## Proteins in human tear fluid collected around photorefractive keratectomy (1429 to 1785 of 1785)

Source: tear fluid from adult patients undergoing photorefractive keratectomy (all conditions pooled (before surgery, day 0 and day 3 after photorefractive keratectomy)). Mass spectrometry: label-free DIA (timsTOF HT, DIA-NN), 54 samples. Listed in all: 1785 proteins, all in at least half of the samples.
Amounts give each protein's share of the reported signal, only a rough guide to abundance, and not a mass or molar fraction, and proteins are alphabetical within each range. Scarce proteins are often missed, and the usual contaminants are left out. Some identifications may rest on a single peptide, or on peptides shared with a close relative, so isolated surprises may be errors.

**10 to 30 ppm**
ANXA6 (Annexin A6); AP1S1 (AP-1 complex subunit sigma-1A); CASP1 (Caspase-1); CORO1A (Coronin-1A); CREG1 (Protein CREG1); CSK (Tyrosine-protein kinase CSK); DDX17 (Probable ATP-dependent RNA helicase DDX17); EIF3K (Eukaryotic translation initiation factor 3 subunit K).
EIF3L (Eukaryotic translation initiation factor 3 subunit L); EIF4B (Eukaryotic translation initiation factor 4B); GALT (Galactose-1-phosphate uridylyltransferase); NDST1 (Bifunctional heparan sulfate N-deacetylase/N-sulfotransferase 1); PLBD1 (Phospholipase B-like 1); PLCB1 (1-phosphatidylinositol 4,5-bisphosphate phosphodiesterase beta-1); PSMD8 (26S proteasome non-ATPase regulatory subunit 8); RABGGTA (Geranylgeranyl transferase type-2 subunit alpha).
RPIA (Ribose-5-phosphate isomerase); RPL37A (Large ribosomal subunit protein eL43); RUVBL1 (RuvB-like 1); STRAP (Serine-threonine kinase receptor-associated protein); TUBB2A (Tubulin beta-2A chain); VBP1 (Prefoldin subunit 3).

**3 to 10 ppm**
AAMDC (Mth938 domain-containing protein); ABRAXAS2 (BRISC complex subunit Abraxas 2); ACAT2 (Acetyl-CoA acetyltransferase, cytosolic); ACSS2 (Acetyl-coenzyme A synthetase, cytoplasmic); ACTR1B (Beta-centractin); ACYP2 (Acylphosphatase-2); ADGRG1 (Adhesion G-protein coupled receptor G1); ADI1 (Acireductone dioxygenase); ADRM1 (Proteasomal ubiquitin receptor ADRM1); ADSL (Adenylosuccinate lyase); AIMP1 (Aminoacyl tRNA synthase complex-interacting multifunctional protein 1); AIP (AH receptor-interacting protein); AKR1B1 (Aldo-keto reductase family 1 member B1); ALCAM (CD166 antigen); AMDHD2 (N-acetylglucosamine-6-phosphate deacetylase); ARFIP1 (Arfaptin-1); ARL1 (ADP-ribosylation factor-like protein 1); ARMT1 (Damage-control phosphatase ARMT1); ARRB1 (Beta-arrestin-1); ASPG (60 kDa lysophospholipase); ATP5F1A (ATP synthase F(1) complex subunit alpha, mitochondrial); ATP6V1C1 (V-type proton ATPase subunit C 1); B3GALNT1 (UDP-GalNAc:beta-1,3-N-acetylgalactosaminyltransferase 1); B3GAT3 (Galactosylgalactosylxylosylprotein 3-beta-glucuronosyltransferase 3); BAG3 (BAG family molecular chaperone regulator 3); BAG5 (BAG family molecular chaperone regulator 5); BAG6 (Large proline-rich protein BAG6).
BAIAP2 (BAR/IMD domain-containing adapter protein 2); BANF1 (Barrier-to-autointegration factor); BCAR1 (Breast cancer anti-estrogen resistance protein 1); BLTP2 (Bridge-like lipid transfer protein family member 2); BMP3 (Bone morphogenetic protein 3); BRK1 (Protein BRICK1); BST1 (ADP-ribosyl cyclase/cyclic ADP-ribose hydrolase 2); BTF3L4 (Transcription factor BTF3 homolog 4); C16orf89 (UPF0764 protein C16orf89); CA8 (Carbonic anhydrase-related protein); CACYBP (Calcyclin-binding protein); CAD (Multifunctional protein CAD); CAMK2D (Calcium/calmodulin-dependent protein kinase type II subunit delta); CARMIL1 (F-actin-uncapping protein LRRC16A); CASP6 (Caspase-6); CD46 (Membrane cofactor protein); CHKB (Choline/ethanolamine kinase); CHMP1B (Charged multivesicular body protein 1b); CHMP2B (Charged multivesicular body protein 2b); CHST1 (Carbohydrate sulfotransferase 1); CKB (Creatine kinase B-type); CLTA (Clathrin light chain A); COPS2 (COP9 signalosome complex subunit 2); COPS4 (COP9 signalosome complex subunit 4); COTL1 (Coactosin-like protein); CPA4 (Carboxypeptidase A4); CRKL (Crk-like protein).
CRTAP (Cartilage-associated protein); CSE1L (Exportin-2); CSNK2A1/CSNK2A3 (Casein kinase II subunit alpha); CTPS2 (CTP synthase 2); CTSV (Cathepsin L2); CUL2 (Cullin-2); CUL3 (Cullin-3); CYB5R1 (NADH-cytochrome b5 reductase 1); DCTD (Deoxycytidylate deaminase); DCTN4 (Dynactin subunit 4); DCTPP1 (dCTP pyrophosphatase 1); DCUN1D1 (DCN1-like protein 1); DDX1 (ATP-dependent RNA helicase DDX1); DDX6 (Probable ATP-dependent RNA helicase DDX6); DHRS11 (Dehydrogenase/reductase SDR family member 11); DIPK2A (Divergent protein kinase domain 2A); DNAJA2 (DnaJ homolog subfamily A member 2); DNPH1 (5-hydroxymethyl-dUMP N-hydrolase); DPYSL3 (Dihydropyrimidinase-related protein 3); DRG1 (Developmentally-regulated GTP-binding protein 1); DSP (Desmoplakin); DTD1 (D-aminoacyl-tRNA deacylase 1); DYNLRB1 (Dynein light chain roadblock-type 1); EFNA1 (Ephrin-A1); EIF1AX (Eukaryotic translation initiation factor 1A, X-chromosomal); EIF2B1 (Translation initiation factor eIF2B subunit alpha); EIF3CL/EIF3C (Eukaryotic translation initiation factor 3 subunit C-like protein).
EIF3D (Eukaryotic translation initiation factor 3 subunit D); EIF3E (Eukaryotic translation initiation factor 3 subunit E); EIF3I (Eukaryotic translation initiation factor 3 subunit I); EIF3M (Eukaryotic translation initiation factor 3 subunit M); EML4 (Echinoderm microtubule-associated protein-like 4); EPHA7 (Ephrin type-A receptor 7); EPPK1 (Epiplakin); EPS8L1 (Epidermal growth factor receptor kinase substrate 8-like protein 1); ERO1B (ERO1-like protein beta); ETHE1 (Persulfide dioxygenase ETHE1, mitochondrial); FARSA (Phenylalanine--tRNA ligase alpha subunit); FAT2 (Protocadherin Fat 2); FAU (Ubiquitin-like FUBI-ribosomal protein eS30 fusion protein); FBXO2 (F-box only protein 2); FCGBP (IgGFc-binding protein); FCRL5 (Fc receptor-like protein 5); FLII (Protein flightless-1 homolog); FN3KRP (Ketosamine-3-kinase); GALC (Galactocerebrosidase); GALNS (N-acetylgalactosamine-6-sulfatase); GBP2 (Guanylate-binding protein 2); GCA (Grancalcin); GDF5 (Growth/differentiation factor 5); GGT3P/GGT2P/GGT1 (Putative glutathione hydrolase 3 proenzyme); GLIPR2 (Golgi-associated plant pathogenesis-related protein 1); GNA13 (Guanine nucleotide-binding protein subunit alpha-13); GOT2 (Aspartate aminotransferase, mitochondrial).
GPS1 (COP9 signalosome complex subunit 1); GSPT1 (Eukaryotic peptide chain release factor GTP-binding subunit ERF3A); GUK1 (Guanylate kinase); GUSB (Beta-glucuronidase); H1-5 (Histone H1.5); HDLBP (Vigilin); HEBP1 (Heme-binding protein 1); HMGB2 (High mobility group protein B2); HNRNPAB (Heterogeneous nuclear ribonucleoprotein A/B); HOMER2 (Homer protein homolog 2); HSPD1 (60 kDa heat shock protein, mitochondrial); HUWE1 (E3 ubiquitin-protein ligase HUWE1); HYAL1 (Hyaluronidase-1); IAH1 (Isoamyl acetate-hydrolyzing esterase 1 homolog); IARS1 (Isoleucine--tRNA ligase, cytoplasmic); IDE (Insulin-degrading enzyme); IFI35 (Interferon-induced 35 kDa protein); IFITM1/IFITM3/IFITM2 (Interferon-induced transmembrane protein 1); IGFALS (Insulin-like growth factor-binding protein complex acid labile subunit); IGFBP2 (Insulin-like growth factor-binding protein 2); IGFBP3 (Insulin-like growth factor-binding protein 3); IGFBP7 (Insulin-like growth factor-binding protein 7); IGLV5-37 (Immunoglobulin lambda variable 5-37); IGLV5-52 (Immunoglobulin lambda variable 5-52); IGSF10 (Immunoglobulin superfamily member 10); IMPDH2 (Inosine-5'-monophosphate dehydrogenase 2); INPP4B (Inositol polyphosphate 4-phosphatase type II).
IPO5 (Importin-5); IPO7 (Importin-7); IRF6 (Interferon regulatory factor 6); IRGQ (Immunity-related GTPase family Q protein); ISG20 (Interferon-stimulated gene 20 kDa protein); ISYNA1 (Inositol-3-phosphate synthase 1); KLC1 (Kinesin light chain 1); KLK5 (Kallikrein-5); KLK6 (Kallikrein-6); KPNA6/KPNA5/KPNA1 (Importin subunit alpha-7); KRAS (GTPase KRas); KTN1 (Kinectin); LACTB2 (Endoribonuclease LACTB2); LBP (Lipopolysaccharide-binding protein); LIN7C (Protein lin-7 homolog C); LRBA (Lipopolysaccharide-responsive and beige-like anchor protein); LRRFIP1 (Leucine-rich repeat flightless-interacting protein 1); LSM2 (U6 snRNA-associated Sm-like protein LSm2); LYN (Tyrosine-protein kinase Lyn); LYPD3 (Ly6/PLAUR domain-containing protein 3); LYPLA2 (Acyl-protein thioesterase 2); LZIC (Protein LZIC); LZTFL1 (Leucine zipper transcription factor-like protein 1); MAN1B1 (Endoplasmic reticulum mannosyl-oligosaccharide 1,2-alpha-mannosidase); MAP2K2 (Dual specificity mitogen-activated protein kinase kinase 2); MAP2K4 (Dual specificity mitogen-activated protein kinase kinase 4); MAPRE1 (Microtubule-associated protein RP/EB family member 1).
MARCKS (Myristoylated alanine-rich C-kinase substrate); MARS1 (Methionine--tRNA ligase, cytoplasmic); MCTS1 (Malignant T-cell-amplified sequence 1); MGAT2 (Alpha-1,6-mannosyl-glycoprotein 2-beta-N-acetylglucosaminyltransferase); MMP9 (Matrix metalloproteinase-9); MOCS3 (Adenylyltransferase and sulfurtransferase MOCS3); MPST (3-mercaptopyruvate sulfurtransferase); MUC4 (Mucin-4); MVK (Mevalonate kinase); MYG1 (MYG1 exonuclease); MYO1D (Unconventional myosin-Id); NADSYN1 (Glutamine-dependent NAD(+) synthetase); NAE1 (NEDD8-activating enzyme E1 regulatory subunit); NAPG (Gamma-soluble NSF attachment protein); NAXD (ATP-dependent (S)-NAD(P)H-hydrate dehydratase); NCKAP1 (Nck-associated protein 1); NHLRC3 (NHL repeat-containing protein 3); NMT1 (Glycylpeptide N-tetradecanoyltransferase 1); NPEPL1 (Probable aminopeptidase NPEPL1); NPLOC4 (Nuclear protein localization protein 4 homolog); NPM1 (Nucleophosmin); NQO2 (Ribosyldihydronicotinamide dehydrogenase [quinone]); NXN (Nucleoredoxin); PAIP1 (Polyadenylate-binding protein-interacting protein 1); PAK1 (Serine/threonine-protein kinase PAK 1); PALS1 (Protein PALS1); PANK4 (4'-phosphopantetheine phosphatase).
PATJ (InaD-like protein); PCDHB16 (Protocadherin beta-16); PDXDC1 (Pyridoxal-dependent decarboxylase domain-containing protein 1); PEF1 (Peflin); PFDN4 (Prefoldin subunit 4); PFDN5 (Prefoldin subunit 5); PGM2L1 (Glucose 1,6-bisphosphate synthase); PITPNB (Phosphatidylinositol transfer protein beta isoform); PLA2G15 (Lysosomal phospholipase A and acyltransferase); PLCB3 (1-phosphatidylinositol 4,5-bisphosphate phosphodiesterase beta-3); PLCD1 (1-phosphatidylinositol 4,5-bisphosphate phosphodiesterase delta-1); PLD3 (5'-3' exonuclease PLD3); PLPBP (Pyridoxal phosphate homeostasis protein); PMVK (Phosphomevalonate kinase); PPIH (Peptidyl-prolyl cis-trans isomerase H); PPME1 (Protein phosphatase methylesterase 1); PPP1CA (Serine/threonine-protein phosphatase PP1-alpha catalytic subunit); PPP1R2 (Protein phosphatase inhibitor 2); PPP2R5D (Serine/threonine-protein phosphatase 2A 56 kDa regulatory subunit delta isoform); PRKAA1 (5'-AMP-activated protein kinase catalytic subunit alpha-1); PRMT5 (Protein arginine N-methyltransferase 5); PRPSAP1 (Phosphoribosyl pyrophosphate synthase-associated protein 1); PRPSAP2 (Phosphoribosyl pyrophosphate synthase-associated protein 2); PRRC1 (Protein PRRC1); PSMC4 (26S proteasome regulatory subunit 6B); PTER (N-acetyltaurine hydrolase); PTK7 (Inactive tyrosine-protein kinase 7).
PTPN11 (Tyrosine-protein phosphatase non-receptor type 11); PTPRS (Receptor-type tyrosine-protein phosphatase S); PURA (Transcriptional activator protein Pur-alpha); PYM1 (Partner of Y14 and mago); QNG1 (Queuosine 5'-phosphate N-glycosylase/hydrolase); RAB1A (Ras-related protein Rab-1A); RAB4A (Ras-related protein Rab-4A); RAC2 (Ras-related C3 botulinum toxin substrate 2); RALB (Ras-related protein Ral-B); RARRES2 (Retinoic acid receptor responder protein 2); RBBP4/RBBP7 (Histone-binding protein RBBP4); RBBP9 (Serine hydrolase RBBP9); RBM8A (RNA-binding protein 8A); RBP1 (Retinol-binding protein 1); RHEB (GTP-binding protein Rheb); RIPK1 (Receptor-interacting serine/threonine-protein kinase 1); RPL10 (Large ribosomal subunit protein uL16); RPL17 (Large ribosomal subunit protein uL22); RPL19 (Large ribosomal subunit protein eL19); RPL28 (Large ribosomal subunit protein eL28); RPL29 (Large ribosomal subunit protein eL29); RPL36 (Large ribosomal subunit protein eL36); RPL8 (Large ribosomal subunit protein uL2); RPL9 (Large ribosomal subunit protein uL6); RPS12 (Small ribosomal subunit protein eS12); RPS17 (Small ribosomal subunit protein eS17); RPS20 (Small ribosomal subunit protein uS10).
RPS26 (Small ribosomal subunit protein eS26); RPS5 (Small ribosomal subunit protein uS7); RTCA (RNA 3'-terminal phosphate cyclase); RUVBL2 (RuvB-like 2); SCFD1 (Sec1 family domain-containing protein 1); SCRN1 (Secernin-1); SEC23B (Protein transport protein Sec23B); SEC24C (Protein transport protein Sec24C); SEC31A (Protein transport protein Sec31A); SERBP1 (SERPINE1 mRNA-binding protein 1); SERPINA5 (Plasma serine protease inhibitor); SERPINB9 (Serpin B9); SERPINE2 (Glia-derived nexin); SH3GLB1 (Endophilin-B1); SIRPA (Tyrosine-protein phosphatase non-receptor type substrate 1); SLC12A2 (Solute carrier family 12 member 2); SLC25A5 (ADP/ATP translocase 2); SMOC1 (SPARC-related modular calcium-binding protein 1); SNCG (Gamma-synuclein); SND1 (Staphylococcal nuclease domain-containing protein 1); SNRPD1 (Small nuclear ribonucleoprotein Sm D1); SNRPGP15/SNRPG (Putative small nuclear ribonucleoprotein G-like protein 15); SNX18 (Sorting nexin-18); SNX5 (Sorting nexin-5); SNX9 (Sorting nexin-9); SPR (Sepiapterin reductase); SPTBN2 (Spectrin beta chain, non-erythrocytic 2).
SRP14 (Signal recognition particle 14 kDa protein); SSB (Lupus La protein); ST3GAL4 (CMP-N-acetylneuraminate-beta-galactosamide-alpha-2,3-sialyltransferase 4); STX3 (Syntaxin-3); STXBP2 (Syntaxin-binding protein 2); SUB1 (Activated RNA polymerase II transcriptional coactivator p15); SUGT1 (Protein SGT1 homolog); TAOK3 (Serine/threonine-protein kinase TAO3); TMEM59 (Transmembrane protein 59); TNFAIP2 (Tumor necrosis factor alpha-induced protein 2); TNKS1BP1 (182 kDa tankyrase-1-binding protein); TNPO1 (Transportin-1); TOR3A (Torsin-3A); TPK1 (Thiamine pyrophosphokinase 1); TPMT (Thiopurine S-methyltransferase); TRADD (Tumor necrosis factor receptor type 1-associated DEATH domain protein); TTC1 (Tetratricopeptide repeat protein 1); TTC9 (Tetratricopeptide repeat protein 9A); TUBB3 (Tubulin beta-3 chain); TWF2 (Twinfilin-2); TXNDC15 (Thioredoxin domain-containing protein 15); UBA3 (NEDD8-activating enzyme E1 catalytic subunit); UBE2H (Ubiquitin-conjugating enzyme E2 H); UBXN1 (UBX domain-containing protein 1); UCHL5 (Ubiquitin carboxyl-terminal hydrolase isozyme L5); UMPS (Uridine 5'-monophosphate synthase); URM1 (Ubiquitin-related modifier 1).
UROD (Uroporphyrinogen decarboxylase); USO1 (General vesicular transport factor p115); VEGFB (Vascular endothelial growth factor B); VPS13C (Intermembrane lipid transfer protein VPS13C); VPS29 (Vacuolar protein sorting-associated protein 29); VPS37B (Vacuolar protein sorting-associated protein 37B); WBP2 (WW domain-binding protein 2); XPO7 (Exportin-7); XRCC5 (X-ray repair cross-complementing protein 5); YBX1 (Y-box-binding protein 1); YBX3 (Y-box-binding protein 3); YKT6 (Synaptobrevin homolog YKT6).

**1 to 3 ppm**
ABCF1 (ATP-binding cassette sub-family F member 1); AP3B1 (AP-3 complex subunit beta-1); COMMD4 (COMM domain-containing protein 4); DDRGK1 (DDRGK domain-containing protein 1); DRG2 (Developmentally-regulated GTP-binding protein 2); EIF4G2 (Eukaryotic translation initiation factor 4 gamma 2); FARSB (Phenylalanine--tRNA ligase beta subunit); GCLC (Glutamate--cysteine ligase catalytic subunit); GNE (Bifunctional UDP-N-acetylglucosamine 2-epimerase/N-acetylmannosamine kinase); GORASP2 (Golgi reassembly-stacking protein 2); GPHN (Gephyrin); GPNMB (Transmembrane glycoprotein NMB); IFIT5 (Interferon-induced protein with tetratricopeptide repeats 5); KIF13B (Kinesin-like protein KIF13B); MAP4 (Microtubule-associated protein 4); MGAT4A (Alpha-1,3-mannosyl-glycoprotein 4-beta-N-acetylglucosaminyltransferase A); NHERF2 (Na(+)/H(+) exchange regulatory cofactor NHE-RF2); NUBP2 (Cytosolic Fe-S cluster assembly factor NUBP2); RCC2 (Protein RCC2); SNAP29 (Synaptosomal-associated protein 29); TNPO2 (Transportin-2); TTC38 (Tetratricopeptide repeat protein 38).
UBR4 (E3 ubiquitin-protein ligase UBR4); UEVLD (Ubiquitin-conjugating enzyme E2 variant 3); UPF1 (Regulator of nonsense transcripts 1); USP47 (Ubiquitin carboxyl-terminal hydrolase 47).